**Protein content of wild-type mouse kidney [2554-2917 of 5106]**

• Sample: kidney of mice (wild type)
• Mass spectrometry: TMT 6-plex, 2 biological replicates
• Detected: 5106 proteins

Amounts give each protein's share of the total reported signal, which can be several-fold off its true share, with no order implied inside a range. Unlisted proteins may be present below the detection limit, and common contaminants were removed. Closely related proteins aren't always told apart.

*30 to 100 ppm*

• Aars2
• Abcc1
• Ablim1
• Ace3
• Actl6a
• Adgrg1
• Adpgk
• Afg2a
• Ankib1
• Aqp2
• Arl8a
• Armc1
• Asap1
• Ascc3
• Asrgl1
• Atl2
• Atp6v0a1
• Bccip
• Bclaf1
• Bicd1
• Bid
• Bin1
• Bles03
• Bltp1
• Brk1
• Bsg
• Bst2
• Btf3
• C2cd2l
• Cad
• Carm1
• Cars2
• Cd34
• Cd9
• Cdc16
• Cdh6
• Cers2
• Cgref1
• Chmp6
• Clcnka
• Clic6
• Clip2
• Clu
• Cnp
• Commd5
• Commd7
• Commd9
• Cops8
• Cpd
• Cpsf7
• Creld2
• Csnk2a2
• Cst3
• Ctdsp1
• Ctps2
• Ctsl
• Cul4b
• Cxadr
• Cyp2f2
• Cyp2j6
• Dcakd
• Dctn3
• Dguok
• Dhrs11
• Dhrs3
• Dhx30
• Dmd
• Dnajb11
• Dnajc5
• Dnajc7
• Dnph1
• Dock5
• Dock7
• Dock8
• Ece1
• Eci3
• Efhd1
• Efr3a
• Egfr
• Eif1ax
• Eif4b
• Eif4g3
• Eipr1
• Elmod2
• Emb
• Enah
• Enpp1
• Enpp4
• Esam
• Exoc6
• Exosc5
• Fam114a2
• Fam98a
• Fbl
• Fblim1
• Fdxr
• Fgg
• Fhl3
• Fkbp15
• Fn3k
• Fnbp1
• Fuom
• Galnt14
• Ganc
• Gc
• Ggct
• Gipc1
• Glrx
• Gnai1
• Gnpnat1
• Gpt2
• Gsk3a
• Gtpbp1
• Gucy1a1
• Hbs1l
• Hectd1
• Hexim1
• Hrg
• Hspa14
• Hspbp1
• Idnk
• Ifi35
• Impa2
• Irf3
• Itm2b
• Itpr3
• Kcnj10
• Kdsr
• Klc2
• Kpna4
• Kras
• Krr1
• Lad1
• Lamc1
• Lamtor1
• Lclat1
• Lmf2
• Lxn
• Man1a1
• Map1s
• Map2k3
• Marchf5
• Mavs
• Mcam
• Mcm7
• Mcts1
• Micos10
• Mix23
• Mmrn2
• Mms19
• Mob1a
• Mpdu1
• Mpp2
• Mrpl10
• Mrpl16
• Mrpl22
• Mrpl32
• Mrpl40
• Mrpl48
• Mrps11
• Mrps14
• Mrps16
• Mrps21
• Msh6
• Mtatp6
• Mvd
• Myo1e
• Naa25
• Naalad2
• Ndufaf3
• Necap2
• Nisch
• Nlrx1
• Nmi
• Nmt1
• Nrbp1
• Nudcd1
• Nudt4
• Nudt8
• Nup133
• Nup37
• Nup54
• Odr4
• Optn
• Parp14
• Pcyt1a
• Pde3a
• Pdgfrb
• Pdlim7
• Pecam1
• Pex11b
• Pex14
• Pfn2
• Pgk2
• Phyhd1
• Pi4kb
• Pik3c2a
• Pitpnc1
• Pkn1
• Plbd2
• Plcb3
• Pld3
• Plekha6
• Plg
• Plpp3
• Plscr2
• Pml
• Pnn
• Ppie
• Ppig
• Ppm1a
• Ppm1b
• Ppp1r1a
• Ppp4c
• Prkaa1
• Prkcz
• Prps1
• Psmg2
• Ptcd2
• Ptpn9
• Pts
• Pus1
• Q8VE95, UPF0598 protein C8orf82 homolog
• Rab11fip5
• Rab17
• Rab22a
• Rab6a
• Rabgap1l
• Rabggtb
• Rad21
• Rala
• Ralbp1
• Ranbp3
• Rasip1
• Rbm17
• Rbm42
• Rbp4
• Rheb
• Riox2
• Rnf20
• Rock1
• Rogdi
• Rpl10
• Rras
• Rrm1
• Rwdd1
• S100a10
• Sar1a
• Scamp2
• Scamp3
• Sco2
• Sdf2
• Seh1l
• Serpina1d
• Serpina3n
• Serpinb8
• Sestd1
• Sf3b4
• Sh3glb1
• Sik3
• Sirt5
• Slc16a10
• Slc19a1
• Slc22a5
• Slc25a19
• Slc35f2
• Slc44a1
• Slc7a7
• Slc9a3
• Slco1a6
• Smarce1
• Sms
• Snap47
• Snx17
• Sparc
• Spon1
• Sptan1
• Srsf10
• Stab1
• Stam
• Stim1
• Stk3
• Strbp
• Stx5
• Stx8
• Sun1
• Swap70
• Tacstd2
• Tamm41
• Tapbp
• Tapt1
• Tbc1d10a
• Tbcd
• Tbcel
• Tes
• Tgfbi
• Thap4
• Thbs1
• Thsd7a
• Timm10
• Timm21
• Tmed5
• Tmem14c
• Tmem30a
• Tmx1
• Tnpo3
• Tradd
• Trappc3
• Trappc6b
• Treh
• Trim2
• Trip6
• Trmt5
• Trmu
• Trpv4
• Uaca
• Ube2z
• Unc119b
• Unc45a
• Upb1
• Usp19
• Usp39
• Vamp7
• Vps11
• Vps16
• Wars2
• Wdr48
• Wdr77
• Xpo4
• Ybx1
• Zc3h4

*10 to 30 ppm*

• Acsm4
• Adam17
• Arhgef2
• Bcl2l1
• Bspry
• Ccdc6
• Ccny
• Chmp1a
• Cnot7
• Cog2
• Copz2
• Dpy30
• Hsbp1
• Ldlrap1
• Mocs3
• Mrps18b
• Msh2
• Osbpl9
• P4ha2
• Pnkp
• Ppp2r1b
• Rcn2
• Smarca2
• Smpd1
• Snrpg
• Snw1
• Srsf6
• Tra2a
• Tspan14
• Tuba1c
• Txnip
• Vps26c
• Vrk3